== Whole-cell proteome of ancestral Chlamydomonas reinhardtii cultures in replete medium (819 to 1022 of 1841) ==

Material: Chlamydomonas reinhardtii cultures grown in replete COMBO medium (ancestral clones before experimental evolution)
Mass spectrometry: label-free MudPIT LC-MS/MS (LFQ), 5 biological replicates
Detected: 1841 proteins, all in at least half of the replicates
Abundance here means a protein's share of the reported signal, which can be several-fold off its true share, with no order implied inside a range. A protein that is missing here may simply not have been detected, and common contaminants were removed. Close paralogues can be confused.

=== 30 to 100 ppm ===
Symbol	Name
ALB3.2	Inner membrane ALBINO3-like protein 2, chloroplastic
CHLREDRAFT_190403	Mitochondrial cardiolipin hydrolase
CHLRE_01g001550v5	Translation initiation factor IF-3
CHLRE_01g004900v5	DJ-1/PfpI domain-containing protein
CHLRE_01g007051v5	Uncharacterized protein
CHLRE_01g011300v5	Carboxypeptidase
CHLRE_01g016300v5	EF-hand domain-containing protein
CHLRE_01g017050v5	Uncharacterized protein
CHLRE_01g022500v5	Uncharacterized protein
CHLRE_01g022650v5	Beta-ureidopropionase
CHLRE_01g025250v5	riboflavin kinase
CHLRE_01g028250v5	Serine aminopeptidase S33 domain-containing protein
CHLRE_01g042800v5	Divinyl chlorophyllide a 8-vinyl-reductase, chloroplastic
CHLRE_01g045600v5	non-specific serine/threonine protein kinase
CHLRE_01g048150v5	TNase-like domain-containing protein
CHLRE_01g048950v5	Uridine 5'-monophosphate synthase
CHLRE_01g050100v5	diaminopimelate decarboxylase
CHLRE_01g050550v5	Iron-binding zinc finger CDGSH type domain-containing protein
CHLRE_01g054800v5	Paladin
CHLRE_02g077100v5	Glutamate--cysteine ligase
CHLRE_02g077850v5	Uncharacterized protein
CHLRE_02g079550v5	Dynamin-related GTPase
CHLRE_02g079800v5	Uncharacterized protein
CHLRE_02g088600v5	ATP citrate synthase
CHLRE_02g091550v5	Uncharacterized protein
CHLRE_02g095122v5	peptidylprolyl isomerase
CHLRE_02g110350v5	C2 domain-containing protein
CHLRE_02g116500v5	Carboxypeptidase
CHLRE_02g142206v5	Uncharacterized protein
CHLRE_02g143567v5	Uncharacterized protein
CHLRE_02g146050v5	Acetyl-CoA C-acetyltransferase
CHLRE_03g145507v5	Uncharacterized protein
CHLRE_03g146447v5	Uncharacterized protein
CHLRE_03g148950v5	S1 motif domain-containing protein
CHLRE_03g149100v5	Citrate synthase
CHLRE_03g157700v5	Uncharacterized protein
CHLRE_03g158800v5	S-formylglutathione hydrolase
CHLRE_03g168700v5	Phosphoglycolate phosphatase
CHLRE_03g171950v5	phosphoenolpyruvate carboxylase
CHLRE_03g177500v5	HVA22-like protein
CHLRE_03g182450v5	Uncharacterized protein
CHLRE_03g194400v5	Eukaryotic translation initiation factor 3 subunit I
CHLRE_03g195650v5	Small ribosomal subunit protein uS10 domain-containing protein
CHLRE_03g196900v5	Uncharacterized protein
CHLRE_03g197500v5	EF-hand domain-containing protein
CHLRE_03g201327v5	NADP-dependent oxidoreductase domain-containing protein
CHLRE_03g202950v5	Calmodulin
CHLRE_03g203450v5	40S ribosomal protein S21
CHLRE_03g203800v5	Uncharacterized protein
CHLRE_03g206929v5	Peptidase M50 domain-containing protein
CHLRE_03g208000v5	Single-stranded DNA binding protein Ssb-like OB fold domain-containing protein
CHLRE_04g215600v5	Thiol methyltransferase 2
CHLRE_04g217921v5	Coatomer subunit beta
CHLRE_04g218100v5	Uncharacterized protein
CHLRE_04g221450v5	Pherophorin domain-containing protein
CHLRE_05g234639v5	T-complex protein 1 subunit delta
CHLRE_05g241850v5	ATP citrate synthase
CHLRE_05g242000v5	Mg-protoporphyrin IX chelatase
CHLRE_05g242858v5	Uncharacterized protein
CHLRE_05g247450v5	Rhodanese domain-containing protein
CHLRE_06g250250v5	V-type proton ATPase subunit C
CHLRE_06g259450v5	Uncharacterized protein
CHLRE_06g262900v5	Phosphofructokinase domain-containing protein
CHLRE_06g273600v5	Uncharacterized protein
CHLRE_06g275050v5	folate gamma-glutamyl hydrolase
CHLRE_06g278125v5	Uncharacterized protein
CHLRE_06g278165v5	Peptidase M11 gametolysin domain-containing protein
CHLRE_06g280950v5	Pyruvate kinase
CHLRE_06g299000v5	Uncharacterized protein
CHLRE_06g299700v5	SOUL heme-binding protein
CHLRE_06g300550v5	Uncharacterized protein
CHLRE_06g310750v5	Coatomer subunit gamma
CHLRE_07g321400v5	Uncharacterized protein
CHLRE_07g325500v5	magnesium chelatase
CHLRE_07g326950v5	tRNA-binding domain-containing protein
CHLRE_07g328200v5	PsbP C-terminal domain-containing protein
CHLRE_07g329700v5	AAA+ ATPase domain-containing protein
CHLRE_07g330750v5	Pherophorin domain-containing protein
CHLRE_07g333950v5	SM/Sec1-family protein
CHLRE_07g335300v5	3-oxoacyl-[acyl-carrier-protein] synthase
CHLRE_07g338451v5	Fructose-1,6-bisphosphatase
CHLRE_07g339050v5	Uncharacterized protein
CHLRE_07g339700v5	Uncharacterized protein
CHLRE_07g342920v5	Xaa-Pro dipeptidase
CHLRE_07g344900v5	Uncharacterized protein
CHLRE_07g346350v5	CRAL-TRIO domain-containing protein
CHLRE_07g352850v5	Uncharacterized protein
CHLRE_08g368400v5	thioredoxin-disulfide reductase (NADPH)
CHLRE_08g384750v5	Alpha-amylase
CHLRE_09g386758v5	Acetolactate synthase
CHLRE_09g388726v5	Uncharacterized protein
CHLRE_09g388750v5	SAC domain-containing protein
CHLRE_09g390763v5	Uncharacterized protein
CHLRE_09g393358v5	Hyaluronan/mRNA-binding protein domain-containing protein
CHLRE_09g394450v5	RanBD1 domain-containing protein
CHLRE_09g395650v5	Rieske-like [2Fe-2S] domain-containing protein
CHLRE_09g397200v5	Uncharacterized protein
CHLRE_09g401515v5	FAD-binding FR-type domain-containing protein
CHLRE_09g401900v5	VWFA domain-containing protein
CHLRE_09g402219v5	Uncharacterized protein
CHLRE_09g402300v5	Uncharacterized protein
CHLRE_09g408200v5	Uncharacterized protein
CHLRE_09g416800v5	Uncharacterized protein
CHLRE_10g419950v5	SAM domain-containing protein
CHLRE_10g422300v5	thioredoxin-dependent peroxiredoxin
CHLRE_10g422600v5	NADH dehydrogenase [ubiquinone] flavoprotein 1, mitochondrial
CHLRE_10g434200v5	Uncharacterized protein
CHLRE_10g437950v5	alpha-mannosidase
CHLRE_10g439100v5	T-complex protein 1 subunit alpha
CHLRE_10g439550v5	Oxidation resistance protein 1
CHLRE_10g439850v5	Transmembrane 9 superfamily member
CHLRE_10g444550v5	Peptidase S49 domain-containing protein
CHLRE_10g447100v5	Mitochondrial glycoprotein
CHLRE_10g451752v5	Pherophorin domain-containing protein
CHLRE_10g456000v5	NAD(P)H dehydrogenase (quinone)
CHLRE_10g456200v5	40S ribosomal protein S24
CHLRE_10g461250v5	Vesicle-fusing ATPase
CHLRE_11g467700v5	Uroporphyrinogen decarboxylase
CHLRE_11g467707v5	ATP synthase F1 complex delta/epsilon subunit N-terminal domain-containing protein
CHLRE_11g467773v5	Uncharacterized protein
CHLRE_11g477850v5	Uncharacterized protein
CHLRE_11g478156v5	Beta-adaptin appendage C-terminal subdomain domain-containing protein
CHLRE_11g479250v5	Uncharacterized protein
CHLRE_12g487700v5	Flagellar associated protein
CHLRE_12g492650v5	FAS1 domain-containing protein
CHLRE_12g493250v5	cGMP-dependent protein kinase
CHLRE_12g503550v5	2-C-methyl-D-erythritol 2,4-cyclodiphosphate synthase
CHLRE_12g504200v5	Uncharacterized protein
CHLRE_12g511200v5	NADH dehydrogenase [ubiquinone] iron-sulfur protein 5
CHLRE_12g512000v5	Golgi apparatus protein 1
CHLRE_12g517100v5	Chalcone-flavonone isomerase family protein
CHLRE_12g520350v5	Aldehyde dehydrogenase domain-containing protein
CHLRE_12g524300v5	Uncharacterized protein
CHLRE_12g544150v5	Peptidyl-prolyl cis-trans isomerase
CHLRE_12g546050v5	1-deoxy-D-xylulose-5-phosphate reductoisomerase
CHLRE_12g552200v5	Alpha-1,4 glucan phosphorylase
CHLRE_12g553700v5	DSBA-like thioredoxin domain-containing protein
CHLRE_12g555250v5	NADH:ubiquinone oxidoreductase B14 subunit
CHLRE_12g557600v5	adenylate kinase
CHLRE_12g560300v5	RRM domain-containing protein
CHLRE_12g560900v5	Amine oxidase domain-containing protein
CHLRE_12g561000v5	PPIase cyclophilin-type domain-containing protein
CHLRE_13g562150v5	Obg-like ATPase 1
CHLRE_13g562501v5	Selenide, water dikinase
CHLRE_13g564250v5	Eukaryotic translation initiation factor 3 subunit A
CHLRE_13g568800v5	Mitochondrial NADH:ubiquinone oxidoreductase 18 kDa subunit
CHLRE_13g569350v5	Flavanone 4-reductase
CHLRE_13g587050v5	Eukaryotic release factor 1
CHLRE_13g592200v5	glutamate synthase (NADH)
CHLRE_14g608800v5	Chlorophyll b reductase
CHLRE_14g614900v5	glutamine--tRNA ligase
CHLRE_14g615950v5	Elongation factor EF-3
CHLRE_14g626900v5	Phosphomannomutase
CHLRE_15g639150v5	Mitochondrial proton/calcium exchanger protein
CHLRE_16g653350v5	UDP-3-O-acyl-N-acetylglucosamine deacetylase
CHLRE_16g655150v5	Uncharacterized protein
CHLRE_16g661050v5	Uncharacterized protein
CHLRE_16g665600v5	non-specific serine/threonine protein kinase
CHLRE_16g666050v5	Saccharopine dehydrogenase NADP binding domain-containing protein
CHLRE_16g671900v5	Peptidyl-prolyl cis-trans isomerase
CHLRE_16g673001v5	Lipid desaturase domain-containing protein
CHLRE_16g676600v5	Methylenetetrahydrofolate reductase (NAD(P)H)
CHLRE_16g677500v5	Adenylyl-sulfate kinase
CHLRE_16g680700v5	Uncharacterized protein
CHLRE_16g681750v5	Calcium-transporting ATPase
CHLRE_16g682300v5	40S ribosomal protein S26
CHLRE_16g683550v5	Methionine synthase reductase
CHLRE_16g687950v5	Electron transfer flavoprotein subunit alpha
CHLRE_16g688850v5	Major facilitator superfamily (MFS) profile domain-containing protein
CHLRE_16g692901v5	CobW C-terminal domain-containing protein
CHLRE_17g698450v5	Uncharacterized protein
CHLRE_17g698650v5	Glutathione hydrolase
CHLRE_17g701500v5	DnaJ-like protein
CHLRE_17g701700v5	Uncharacterized protein
CHLRE_17g705000v5	Uncharacterized protein
CHLRE_17g705500v5	Pherophorin domain-containing protein
CHLRE_17g706600v5	Uncharacterized protein
CHLRE_17g706800v5	Isochorismatase-like domain-containing protein
CHLRE_17g708300v5	PCI domain-containing protein
CHLRE_17g712100v5	monodehydroascorbate reductase (NADH)
CHLRE_17g718500v5	Peptidase M11 gametolysin domain-containing protein
CHLRE_17g720950v5	3-oxo-5-alpha-steroid 4-dehydrogenase C-terminal domain-containing protein
CHLRE_17g724350v5	Proteasome subunit alpha type
CHLRE_17g727950v5	26S proteasome non-ATPase regulatory subunit 1 homolog
CHLRE_17g734300v5	AIG1-type G domain-containing protein
CHLRE_19g750847v5	Band 7 domain-containing protein
Cre01.g018800.t1.2	
Cre01.g051900.t1.2	
Cre02.g085450.t1.2	
Cre06.g278163.t1.1	
Cre06.g304500.t1.2	
Cre06.g309000.t1.2	
Cre07.g328900.t1.2	
Cre07.g356350.t1.1	
Cre09.g387800.t1.2	
Cre09.g388800.t1.2	
Cre09.g415700.t1.2	
Cre12.g507650.t2.1	
Cre16.g676150.t1.2	
ND5	NADH-ubiquinone oxidoreductase chain 5
PETF	Ferredoxin, chloroplastic
Ppc1	Phosphoenolpyruvate carboxylase 1
rpoC2	DNA-directed RNA polymerase subunit beta''
YPTC5	GTP-binding protein YPTC5